Title: Cyclopropane-fatty-acyl-phospholipid synthase (cfa), Escherichia coli

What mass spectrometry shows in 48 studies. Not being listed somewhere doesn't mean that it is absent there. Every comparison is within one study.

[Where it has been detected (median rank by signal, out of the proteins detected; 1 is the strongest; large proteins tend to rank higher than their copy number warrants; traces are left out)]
  cultured cells (Escherichia coli with Escherichia virus T7) | #840 of 2700 (1 study)
  cultured cells (Escherichia coli with Escherichia phage hildybeyeler) | #930 of 2400 (1 study)
  cultured cells | #920 of 1900 (41 studies, middle half 640 to 1100)
  biofilm | #1500 of 2500 (1 study)

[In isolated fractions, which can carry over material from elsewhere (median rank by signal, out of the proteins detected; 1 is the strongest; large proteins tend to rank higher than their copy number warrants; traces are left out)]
  cultured cells, protein aggregates | #340 of 2400 (1 study)

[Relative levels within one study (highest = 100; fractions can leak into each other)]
  fractions of cultured cells: Tris/Triton X-100-soluble fraction 100, Tris/SDS-soluble fraction 82, Tris-soluble fraction 39

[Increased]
  Escherichia coli MG1655 cells grown in LB | dnaKJ deletion vs wild type | 1.6× (n=2)
  Escherichia coli K-12 DH5α cells grown in M9LB medium | exponential phase vs lag phase | 2× (n=3)
  OOPS interphase (protein-RNA adducts) from UV-cross-linked Escherichia coli K-12 DH5α cells grown in M9LB medium | exponential phase vs lag phase | 2.4× (n=3)
  OOPS interphase (protein-RNA adducts) from UV-cross-linked Escherichia coli K-12 DH5α cells grown in M9LB medium | early stationary phase vs exponential phase | 1.3× (n=3)
  Escherichia coli ATCC 25922 grown to early stationary phase in Mueller-Hinton broth | nitroxoline-resistant mutant M1 vs wild type | 1.8× (n=4)
  Escherichia coli ATCC 25922 grown to early stationary phase in Mueller-Hinton broth | nitroxoline-resistant mutant M7 vs wild type | 1.8× (n=4)
  Escherichia coli ATCC 25922 grown to early stationary phase in Mueller-Hinton broth | nitroxoline-resistant mutant M10 vs wild type | 1.7× (n=4)
  Escherichia coli K-12 MG1655 cultures | lon E240K suppressor vs rnpA49 parent, both at 40 C | 1.4× (n=2)
  Escherichia coli BW25113 cells grown anaerobically in LB with nitrate | tusA deletion vs wild type | 2.3× (n=3)
  Escherichia coli BW25113 cells grown anaerobically in LB with nitrate | mnmA deletion vs wild type | 1.8× (n=3)
  soluble fraction of E. coli delta metC cells grown in minimal medium to stationary phase | Resc4 expression vs natural metC expression | 5.1× (n=3)

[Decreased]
  Escherichia coli K-12 cells | editing-deficient IleRS vs wild-type IleRS, both with clpB deletion and valine added | 2.6× (n=4)
  Escherichia coli K-12 cells | editing-deficient IleRS vs wild-type IleRS, both with clpB deletion and norvaline added | 2.1× (n=4)
  Escherichia coli K-12 cells | valine added vs no addition, editing-deficient IleRS with clpB deletion | 1.9× (n=4)
  Escherichia coli K-12 cells | norvaline added vs no addition, editing-deficient IleRS with clpB deletion | 2.2× (n=4); this study has 2 more such comparisons
  Escherichia coli BW25113 total proteome | combined ettA, uup, yheS and ybiT deletion vs wild type | 1.8× (n=2)
  Escherichia coli clinical strain B36 cells | human serum vs RPMI medium, 2 h | 1.8× (n=6)
  Escherichia coli clinical strain MS14384 cells | human serum vs RPMI medium, 2 h | 2× (n=6)
  Escherichia coli clinical strain MS14387 cells | human serum vs RPMI medium, 2 h | 3.4× (n=6)
  Escherichia coli K-12 cultures grown in LB | carbon starvation (4 h in M9 salts without carbon) vs exponential growth in LB | 3.6× (n=2)
  extraintestinal pathogenic Escherichia coli strain UTI89 grown in LB to mid-log phase | miaA deletion vs wild type | quantified only in wild type (n=3)
  Escherichia coli K-12 MG1655 cells grown in Gutnick minimal medium and nitrogen-starved for 24 h | hfq deletion vs wild type | 2.2× (n=3)
  engineered formatotrophic Escherichia coli K4 strains carrying the mevalonate pathway plasmid | K4M* strain vs K4e parental strain, during mevalonate production | 5.5× (n=4)
  engineered formatotrophic Escherichia coli K4 strains carrying the mevalonate pathway plasmid | evolved K4Me1 vs K4e parental strain, during mevalonate production | 3× (n=4)
  engineered formatotrophic Escherichia coli K4 strains carrying the mevalonate pathway plasmid | evolved K4Me2 vs K4e parental strain, during mevalonate production | 5.8× (n=4)
  engineered formatotrophic Escherichia coli K4 strains | K4M* strain vs K4e parental strain | quantified only in K4e parent (n=3); this study has 2 more such comparisons
  Escherichia coli BW25113 cells grown in Mueller Hinton broth, stationary phase | tolC ybjP double deletion vs wild type, stationary phase | 1.7× (n=3)

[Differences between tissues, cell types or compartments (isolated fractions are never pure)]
  Escherichia coli K-12 MG1655 cells grown in LB to early stationary phase | Tris/Triton X-100-soluble fraction vs Tris-soluble fraction | 3.8× higher (n=3)
  Escherichia coli K-12 MG1655 cells grown in LB to early stationary phase | Tris/SDS-soluble fraction vs Tris-soluble fraction | 2.1× higher (n=3)
  Escherichia coli cultured cells | outer membrane vesicles vs parent whole bacteria | 20× higher (n=3)